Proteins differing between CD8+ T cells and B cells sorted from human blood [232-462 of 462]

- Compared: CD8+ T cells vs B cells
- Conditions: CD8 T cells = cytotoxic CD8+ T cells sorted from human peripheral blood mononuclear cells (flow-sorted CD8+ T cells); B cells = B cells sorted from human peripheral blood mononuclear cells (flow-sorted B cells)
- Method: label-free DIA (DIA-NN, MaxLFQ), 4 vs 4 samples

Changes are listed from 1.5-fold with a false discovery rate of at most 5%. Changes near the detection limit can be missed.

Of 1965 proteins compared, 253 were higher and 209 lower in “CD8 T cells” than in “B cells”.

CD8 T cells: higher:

| symbol | name | fold | replicates agreeing | q |
| --- | --- | --- | --- | --- |
| RNF213 | E3 ubiquitin-protein ligase RNF213 | 2.6x | 4/4 | 0.008 |
| TPP2 | Tripeptidyl-peptidase 2 | 2.5x | 4/4 | 0.003 |
| HMGB3 | High mobility group protein B3 | 2.5x | 2/2 | 0.004 |
| AHNAK | Neuroblast differentiation-associated protein AHNAK | 2.5x | 4/4 | 0.0002 |
| DDX24 | ATP-dependent RNA helicase DDX24 | 2.5x | 4/4 | 0.01 |
| TMCO1 | Calcium load-activated calcium channel | 2.5x | 2/2 | 0.02 |
| RPL24 | Large ribosomal subunit protein eL24 | 2.4x | 4/4 | 0.04 |
| THYN1 | Thymocyte nuclear protein 1 | 2.4x | 4/4 | 0.009 |
| RPS6KA3 | Ribosomal protein S6 kinase alpha-3 | 2.4x | 4/4 | 0.001 |
| ERAP1 | Endoplasmic reticulum aminopeptidase 1 | 2.4x | 4/4 | 0.007 |
| DIAPH1 | Protein diaphanous homolog 1 | 2.4x | 4/4 | 7e-05 |
| S100A6 | Protein S100-A6 | 2.3x | 4/4 | 0.02 |
| PPP1R2 | Protein phosphatase inhibitor 2 | 2.3x | 4/4 | 0.004 |
| PEPD | Xaa-Pro dipeptidase | 2.3x | 4/4 | 0.006 |
| MYL12B/MYL12A | Myosin regulatory light chain 12B | 2.3x | 4/4 | 0.003 |
| EFHD2 | EF-hand domain-containing protein D2 | 2.3x | 4/4 | 0.0009 |
| NOSIP | Nitric oxide synthase-interacting protein | 2.3x | 4/4 | 0.02 |
| ESYT1 | Extended synaptotagmin-1 | 2.3x | 4/4 | 0.0002 |
| ANXA2 | Annexin A2 | 2.3x | 4/4 | 0.004 |
| ASAH1 | Acid ceramidase | 2.3x | 4/4 | 0.05 |
| PRDX2 | Peroxiredoxin-2 | 2.2x | 4/4 | 0.001 |
| GLIPR2 | Golgi-associated plant pathogenesis-related protein 1 | 2.2x | 4/4 | 0.0006 |
| ATP2B4 | Plasma membrane calcium-transporting ATPase 4 | 2.2x | 4/4 | 0.01 |
| MYO1G | Unconventional myosin-Ig | 2.2x | 4/4 | 0.0005 |
| TAP2 | Antigen peptide transporter 2 | 2.2x | 4/4 | 0.001 |
| SBF1 | Myotubularin-related protein 5 | 2.2x | 4/4 | 0.005 |
| HLA-C | HLA class I histocompatibility antigen, C alpha chain | 2.2x | 4/4 | 0.003 |
| ISOC1 | Isochorismatase domain-containing protein 1 | 2.2x | 4/4 | 0.01 |
| ACADS | Short-chain specific acyl-CoA dehydrogenase, mitochondrial | 2.2x | 4/4 | 0.01 |
| GCLM | Glutamate--cysteine ligase regulatory subunit | 2.2x | 4/4 | 0.03 |
| ACTN4 | Alpha-actinin-4 | 2.2x | 4/4 | 5e-05 |
| WDR1 | WD repeat-containing protein 1 | 2.2x | 4/4 | 5e-05 |
| STK10 | Serine/threonine-protein kinase 10 | 2.1x | 4/4 | 0.001 |
| ABLIM1 | Actin-binding LIM protein 1 | 2.1x | 4/4 | 0.02 |
| SUN2 | SUN domain-containing protein 2 | 2.1x | 4/4 | 0.0007 |
| CASP1 | Caspase-1 | 2.1x | 4/4 | 0.003 |
| ACTG2 | Actin, gamma-enteric smooth muscle | 2.1x | 3/3 | 0.02 |
| PPP1CB | Serine/threonine-protein phosphatase PP1-beta catalytic subunit | 2.1x | 4/4 | 0.004 |
| CRYBG1 | Beta/gamma crystallin domain-containing protein 1 | 2.1x | 4/4 | 0.01 |
| HIKESHI | Protein Hikeshi | 2.1x | 4/4 | 0.01 |
| MNDA | Myeloid cell nuclear differentiation antigen | 2.1x | 2/2 | 0.01 |
| MYH9 | Myosin-9 | 2.1x | 4/4 | 6e-05 |
| STAT3 | Signal transducer and activator of transcription 3 | 2.1x | 4/4 | 0.006 |
| USP47 | Ubiquitin carboxyl-terminal hydrolase 47 | 2.1x | 4/4 | 0.04 |
| UFD1 | Ubiquitin recognition factor in ER-associated degradation protein 1 | 2x | 4/4 | 0.03 |
| LPXN | Leupaxin | 2x | 4/4 | 0.002 |
| GMPR2 | GMP reductase 2 | 2x | 4/4 | 0.03 |
| TAP1 | Antigen peptide transporter 1 | 2x | 4/4 | 0.0009 |
| GSTK1 | Glutathione S-transferase kappa 1 | 2x | 4/4 | 0.004 |
| CD44 | CD44 antigen | 2x | 4/4 | 0.0003 |
| TMX4 | Thioredoxin-related transmembrane protein 4 | 2x | 4/4 | 0.006 |
| CD48 | CD48 antigen | 2x | 4/4 | 0.007 |
| SASH3 | SAM and SH3 domain-containing protein 3 | 2x | 4/4 | 0.01 |
| IVD | Isovaleryl-CoA dehydrogenase, mitochondrial | 1.9x | 4/4 | 0.01 |
| ERO1A | ERO1-like protein alpha | 1.9x | 4/4 | 0.006 |
| CAPNS1 | Calpain small subunit 1 | 1.9x | 4/4 | 0.0004 |
| FHL1 | Four and a half LIM domains protein 1 | 1.9x | 4/4 | 0.05 |
| PSMD1 | 26S proteasome non-ATPase regulatory subunit 1 | 1.9x | 4/4 | 0.01 |
| PIK3R1 | Phosphatidylinositol 3-kinase regulatory subunit alpha | 1.9x | 4/4 | 0.009 |
| AP2A1 | AP-2 complex subunit alpha-1 | 1.8x | 4/4 | 0.03 |
| SERPINB9 | Serpin B9 | 1.8x | 4/4 | 0.002 |
| NCK1 | SH2/SH3 adapter protein NCK1 | 1.8x | 4/4 | 0.02 |
| THUMPD1 | THUMP domain-containing protein 1 | 1.8x | 4/4 | 0.007 |
| FYB1 | FYN-binding protein 1 | 1.8x | 4/4 | 0.03 |
| PPT1 | Palmitoyl-protein thioesterase 1 | 1.8x | 4/4 | 0.02 |
| TAPBP | Tapasin | 1.8x | 4/4 | 0.009 |
| UBQLN2 | Ubiquilin-2 | 1.8x | 4/4 | 0.01 |
| ARHGDIA | Rho GDP-dissociation inhibitor 1 | 1.8x | 4/4 | 0.0005 |
| YARS1 | Tyrosine--tRNA ligase, cytoplasmic | 1.8x | 4/4 | 0.002 |
| RAE1 | mRNA export factor RAE1 | 1.8x | 4/4 | 0.02 |
| PYGB | Glycogen phosphorylase, brain form | 1.7x | 4/4 | 0.05 |
| EEIG1 | Early estrogen-induced gene 1 protein | 1.7x | 3/3 | 0.04 |
| FGD3 | FYVE, RhoGEF and PH domain-containing protein 3 | 1.7x | 4/4 | 0.02 |
| SOD1 | Superoxide dismutase [Cu-Zn] | 1.7x | 4/4 | 0.001 |
| SIT1 | Signaling threshold-regulating transmembrane adapter 1 | 1.7x | 4/4 | 0.001 |
| H2AZ1/H2AZ2 | Histone H2A.Z | 1.7x | 4/4 | 0.03 |
| PSMA5 | Proteasome subunit alpha type-5 | 1.7x | 4/4 | 0.02 |
| PGAM1 | Phosphoglycerate mutase 1 | 1.7x | 4/4 | 0.02 |
| SEC23A | Protein transport protein Sec23A | 1.7x | 4/4 | 0.01 |
| ARHGEF1 | Rho guanine nucleotide exchange factor 1 | 1.7x | 4/4 | 0.001 |
| RAP1B | Ras-related protein Rap-1b | 1.7x | 4/4 | 0.0006 |
| LGALS1 | Galectin-1 | 1.7x | 4/4 | 0.03 |
| CPNE3 | Copine-3 | 1.7x | 4/4 | 0.01 |
| ACADVL | Very long-chain specific acyl-CoA dehydrogenase, mitochondrial | 1.7x | 4/4 | 0.006 |
| SDHA | Succinate dehydrogenase [ubiquinone] flavoprotein subunit, mitochondrial | 1.7x | 4/4 | 0.002 |
| AP2M1 | AP-2 complex subunit mu | 1.7x | 4/4 | 0.03 |
| PNP | Purine nucleoside phosphorylase | 1.7x | 4/4 | 0.01 |
| SEPTIN9 | Septin-9 | 1.6x | 4/4 | 0.004 |
| TWF2 | Twinfilin-2 | 1.6x | 4/4 | 0.03 |
| EHD1 | EH domain-containing protein 1 | 1.6x | 4/4 | 0.02 |
| H1-10 | Histone H1.10 | 1.6x | 4/4 | 0.005 |
| TMEM43 | Transmembrane protein 43 | 1.6x | 4/4 | 0.03 |
| RPL26 | Large ribosomal subunit protein uL24 | 1.6x | 4/4 | 0.004 |
| HMGB2 | High mobility group protein B2 | 1.6x | 4/4 | 0.01 |
| GPI | Glucose-6-phosphate isomerase | 1.6x | 4/4 | 0.008 |
| MYL6 | Myosin light polypeptide 6 | 1.6x | 4/4 | 0.002 |
| LASP1 | LIM and SH3 domain protein 1 | 1.6x | 4/4 | 0.01 |
| ARHGAP45 | Rho GTPase-activating protein 45 | 1.6x | 4/4 | 0.008 |
| PSMB8 | Proteasome subunit beta type-8 | 1.6x | 4/4 | 0.05 |
| CAB39 | Calcium-binding protein 39 | 1.6x | 4/4 | 0.01 |
| RHOG | Rho-related GTP-binding protein RhoG | 1.6x | 4/4 | 0.003 |
| H2BC17/H2BC3 | Histone H2B type 1-O | 1.6x | 4/4 | 0.02 |
| WDR82 | WD repeat-containing protein 82 | 1.6x | 4/4 | 0.05 |
| FERMT3 | Fermitin family homolog 3 | 1.5x | 4/4 | 0.009 |
| SUCLG1 | Succinate--CoA ligase [ADP/GDP-forming] subunit alpha, mitochondrial | 1.5x | 4/4 | 0.01 |
| ARPC2 | Actin-related protein 2/3 complex subunit 2 | 1.5x | 4/4 | 0.02 |
| TUBB4B | Tubulin beta-4B chain | 1.5x | 4/4 | 0.01 |
| PYGL | Glycogen phosphorylase, liver form | 1.5x | 4/4 | 0.04 |
| RPL27 | Large ribosomal subunit protein eL27 | 1.5x | 4/4 | 0.008 |
| P4HB | Protein disulfide-isomerase | 1.5x | 4/4 | 0.006 |
| ACTR2 | Actin-related protein 2 | 1.5x | 4/4 | 0.006 |
| LCP1 | Plastin-2 | 1.5x | 4/4 | 0.007 |
| FMNL1 | Formin-like protein 1 | 1.5x | 4/4 | 0.008 |
| HARS1 | Histidine--tRNA ligase, cytoplasmic | 1.5x | 4/4 | 0.01 |

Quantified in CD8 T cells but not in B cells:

| symbol | protein | replicates detected |
| --- | --- | --- |
| VPS26B | Vacuolar protein sorting-associated protein 26B | 4/4 |
| PDK3 | [Pyruvate dehydrogenase (acetyl-transferring)] kinase isozyme 3, mitochondrial | 4/4 |
| PREX1 | Phosphatidylinositol 3,4,5-trisphosphate-dependent Rac exchanger 1 protein | 4/4 |
| FYN | Tyrosine-protein kinase Fyn | 4/4 |
| PHGDH | D-3-phosphoglycerate dehydrogenase | 4/4 |
| GCDH | Glutaryl-CoA dehydrogenase, mitochondrial | 4/4 |
| ETFDH | Electron transfer flavoprotein-ubiquinone oxidoreductase, mitochondrial | 4/4 |
| SH2D1A | SH2 domain-containing protein 1A | 4/4 |
| DYNC1LI2 | Cytoplasmic dynein 1 light intermediate chain 2 | 4/4 |
| RAP1GAP2 | Rap1 GTPase-activating protein 2 | 4/4 |
| SKAP2 | Src kinase-associated phosphoprotein 2 | 4/4 |
| CLIC3 | Chloride intracellular channel protein 3 | 4/4 |
| OAT | Ornithine aminotransferase, mitochondrial | 4/4 |

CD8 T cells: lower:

| symbol | name | fold | replicates agreeing | q |
| --- | --- | --- | --- | --- |
| PIN4 | Peptidyl-prolyl cis-trans isomerase NIMA-interacting 4 | 2.3x | 4/4 | 0.0005 |
| IDH3B | Isocitrate dehydrogenase [NAD] subunit beta, mitochondrial | 2.3x | 4/4 | 0.01 |
| CNDP2 | Cytosolic non-specific dipeptidase | 2.3x | 4/4 | 0.0002 |
| ACADM | Medium-chain specific acyl-CoA dehydrogenase, mitochondrial | 2.3x | 4/4 | 8e-05 |
| HMGN2 | Non-histone chromosomal protein HMG-17 | 2.3x | 4/4 | 0.006 |
| IDH3A | Isocitrate dehydrogenase [NAD] subunit alpha, mitochondrial | 2.3x | 4/4 | 0.0001 |
| GDI2 | Rab GDP dissociation inhibitor beta | 2.3x | 4/4 | 6e-05 |
| ARL8A | ADP-ribosylation factor-like protein 8A | 2.3x | 4/4 | 0.001 |
| DCK | Deoxycytidine kinase | 2.3x | 4/4 | 0.001 |
| ATP5ME | ATP synthase F(0) complex subunit e, mitochondrial | 2.2x | 4/4 | 0.03 |
| CNPY3 | Protein canopy homolog 3 | 2.2x | 4/4 | 0.004 |
| YBX3 | Y-box-binding protein 3 | 2.2x | 4/4 | 0.01 |
| ACLY | ATP-citrate synthase | 2.2x | 4/4 | 4e-05 |
| MAP2K3 | Dual specificity mitogen-activated protein kinase kinase 3 | 2.2x | 4/4 | 0.005 |
| SNX6 | Sorting nexin-6 | 2.2x | 4/4 | 0.0003 |
| PAFAH1B3 | Platelet-activating factor acetylhydrolase IB subunit alpha1 | 2.2x | 3/3 | 0.009 |
| RAB4B | Ras-related protein Rab-4B | 2.2x | 3/3 | 0.03 |
| NASP | Nuclear autoantigenic sperm protein | 2.2x | 4/4 | 0.004 |
| SP100 | Nuclear autoantigen Sp-100 | 2.1x | 3/3 | 0.002 |
| ECHDC1 | Ethylmalonyl-CoA decarboxylase | 2.1x | 4/4 | 0.0003 |
| IFI16 | Gamma-interferon-inducible protein 16 | 2.1x | 4/4 | 0.0001 |
| PABPN1 | Polyadenylate-binding protein 2 | 2.1x | 4/4 | 0.01 |
| ATP5PD | ATP synthase peripheral stalk subunit d, mitochondrial | 2.1x | 4/4 | 0.03 |
| FEN1 | Flap endonuclease 1 | 2.1x | 4/4 | 0.009 |
| MAVS | Mitochondrial antiviral-signaling protein | 2.1x | 4/4 | 0.004 |
| CHMP4B | Charged multivesicular body protein 4b | 2x | 4/4 | 0.03 |
| CNPY2 | Protein canopy homolog 2 | 2x | 4/4 | 0.04 |
| DTD1 | D-aminoacyl-tRNA deacylase 1 | 2x | 4/4 | 0.009 |
| HSPE1 | 10 kDa heat shock protein, mitochondrial | 2x | 4/4 | 0.01 |
| ACSS1 | Acetyl-coenzyme A synthetase 2-like, mitochondrial | 2x | 3/3 | 0.007 |
| WASF2 | Actin-binding protein WASF2 | 2x | 2/2 | 0.03 |
| ERP44 | Endoplasmic reticulum resident protein 44 | 2x | 4/4 | 0.007 |
| OGA | Protein O-GlcNAcase | 2x | 4/4 | 0.02 |
| NDUFA4 | Cytochrome c oxidase subunit NDUFA4 | 2x | 4/4 | 0.03 |
| TAGLN2 | Transgelin-2 | 2x | 4/4 | 0.01 |
| RPIA | Ribose-5-phosphate isomerase | 2x | 4/4 | 0.004 |
| CIRBP | Cold-inducible RNA-binding protein | 1.9x | 4/4 | 0.004 |
| ARHGEF18 | Rho guanine nucleotide exchange factor 18 | 1.9x | 4/4 | 0.005 |
| EDF1 | Endothelial differentiation-related factor 1 | 1.9x | 4/4 | 0.004 |
| VPS26A | Vacuolar protein sorting-associated protein 26A | 1.9x | 4/4 | 0.01 |
| VARS1 | Valine--tRNA ligase | 1.9x | 4/4 | 0.0009 |
| NSFL1C | NSFL1 cofactor p47 | 1.9x | 4/4 | 0.0006 |
| CYB5R3 | NADH-cytochrome b5 reductase 3 | 1.9x | 4/4 | 0.03 |
| PSPC1 | Paraspeckle component 1 | 1.9x | 4/4 | 0.004 |
| PRDX5 | Peroxiredoxin-5, mitochondrial | 1.9x | 4/4 | 0.03 |
| HMGA1 | High mobility group protein HMG-I/HMG-Y | 1.9x | 4/4 | 0.03 |
| GLO1 | Lactoylglutathione lyase | 1.8x | 4/4 | 0.03 |
| FAM107B | Protein FAM107B | 1.8x | 4/4 | 0.03 |
| FH | Fumarate hydratase, mitochondrial | 1.8x | 4/4 | 0.0002 |
| LACTB | Serine beta-lactamase-like protein LACTB, mitochondrial | 1.8x | 4/4 | 0.01 |
| AP1B1 | AP-1 complex subunit beta-1 | 1.8x | 4/4 | 0.007 |
| SMARCA2 | SWI/SNF-related matrix-associated actin-dependent regulator of chromatin subfamily A member 2 | 1.8x | 4/4 | 0.01 |
| CBX1 | Chromobox protein homolog 1 | 1.8x | 4/4 | 0.007 |
| SH3GLB1 | Endophilin-B1 | 1.8x | 4/4 | 0.003 |
| CYFIP2 | Cytoplasmic FMR1-interacting protein 2 | 1.8x | 4/4 | 0.001 |
| FKBP1A | Peptidyl-prolyl cis-trans isomerase FKBP1A | 1.8x | 4/4 | 0.03 |
| RAB14 | Ras-related protein Rab-14 | 1.8x | 4/4 | 0.008 |
| ANP32A | Acidic leucine-rich nuclear phosphoprotein 32 family member A | 1.8x | 4/4 | 0.0002 |
| NAGK | N-acetyl-D-glucosamine kinase | 1.8x | 4/4 | 0.02 |
| IMPDH2 | Inosine-5'-monophosphate dehydrogenase 2 | 1.8x | 4/4 | 0.007 |
| ATP5PO | ATP synthase peripheral stalk subunit OSCP, mitochondrial | 1.8x | 4/4 | 0.03 |
| SUMO2 | Small ubiquitin-related modifier 2 | 1.7x | 4/4 | 0.005 |
| KHSRP | Far upstream element-binding protein 2 | 1.7x | 4/4 | 0.004 |
| HADH | Hydroxyacyl-coenzyme A dehydrogenase, mitochondrial | 1.7x | 4/4 | 0.001 |
| SARNP | SAP domain-containing ribonucleoprotein | 1.7x | 4/4 | 0.001 |
| RGS19 | Regulator of G-protein signaling 19 | 1.7x | 4/4 | 0.02 |
| SET | Protein SET | 1.7x | 4/4 | 0.002 |
| ATP5F1D | ATP synthase F(1) complex subunit delta, mitochondrial | 1.7x | 4/4 | 0.04 |
| SELENOH | Selenoprotein H | 1.7x | 4/4 | 0.009 |
| EZR | Ezrin | 1.7x | 4/4 | 0.0004 |
| INPP5D | Phosphatidylinositol 3,4,5-trisphosphate 5-phosphatase 1 | 1.7x | 4/4 | 0.005 |
| AKR1A1 | Aldo-keto reductase family 1 member A1 | 1.7x | 4/4 | 0.007 |
| RGS18 | Regulator of G-protein signaling 18 | 1.7x | 3/3 | 0.01 |
| SMCHD1 | Structural maintenance of chromosomes flexible hinge domain-containing protein 1 | 1.7x | 4/4 | 0.01 |
| RUFY1 | RUN and FYVE domain-containing protein 1 | 1.7x | 4/4 | 0.03 |
| EPS15L1 | Epidermal growth factor receptor substrate 15-like 1 | 1.7x | 4/4 | 0.01 |
| CSK | Tyrosine-protein kinase CSK | 1.7x | 4/4 | 0.007 |
| STOML2 | Stomatin-like protein 2, mitochondrial | 1.7x | 4/4 | 0.05 |
| TCEA1 | Transcription elongation factor A protein 1 | 1.6x | 4/4 | 0.007 |
| NSF | Vesicle-fusing ATPase | 1.6x | 4/4 | 0.009 |
| DPP3 | Dipeptidyl peptidase 3 | 1.6x | 4/4 | 0.001 |
| HSPA4 | Heat shock 70 kDa protein 4 | 1.6x | 4/4 | 0.002 |
| YLPM1 | YLP motif-containing protein 1 | 1.6x | 4/4 | 0.04 |
| RAD23B | UV excision repair protein RAD23 homolog B | 1.6x | 4/4 | 0.0006 |
| ABHD10 | Palmitoyl-protein thioesterase ABHD10, mitochondrial | 1.6x | 4/4 | 0.01 |
| LMNB1 | Lamin-B1 | 1.6x | 4/4 | 0.0004 |
| RTRAF | RNA transcription, translation and transport factor protein | 1.6x | 4/4 | 0.01 |
| GATD3 | Glutamine amidotransferase-like class 1 domain-containing protein 3, mitochondrial | 1.6x | 4/4 | 0.01 |
| RAB5B | Ras-related protein Rab-5B | 1.6x | 4/4 | 0.003 |
| HMGN1 | Non-histone chromosomal protein HMG-14 | 1.6x | 4/4 | 0.02 |
| UQCRC2 | Cytochrome b-c1 complex subunit 2, mitochondrial | 1.6x | 4/4 | 0.02 |
| UBB/UBC/RPS27A/… | Polyubiquitin-B | 1.6x | 4/4 | 0.005 |
| SRSF2 | Serine/arginine-rich splicing factor 2 | 1.6x | 4/4 | 0.02 |
| DBNL | Drebrin-like protein | 1.6x | 4/4 | 0.004 |
| YWHAE | 14-3-3 protein epsilon | 1.5x | 4/4 | 0.03 |
| NUMA1 | Nuclear mitotic apparatus protein 1 | 1.5x | 4/4 | 0.009 |
| PRKDC | DNA-dependent protein kinase catalytic subunit | 1.5x | 4/4 | 0.005 |
| EIF1AY/EIF1AX | Eukaryotic translation initiation factor 1A, Y-chromosomal | 1.5x | 4/4 | 0.01 |
| ALDH5A1 | Succinate-semialdehyde dehydrogenase, mitochondrial | 1.5x | 4/4 | 0.05 |
| AK2 | Adenylate kinase 2, mitochondrial | 1.5x | 4/4 | 0.02 |
| APEX1 | DNA repair nuclease/redox regulator APEX1 | 1.5x | 4/4 | 0.001 |
| TRIM28 | Transcription intermediary factor 1-beta | 1.5x | 4/4 | 0.03 |
| CHCHD3 | MICOS complex subunit MIC19 | 1.5x | 4/4 | 0.005 |
| RAB7A | Ras-related protein Rab-7a | 1.5x | 4/4 | 0.003 |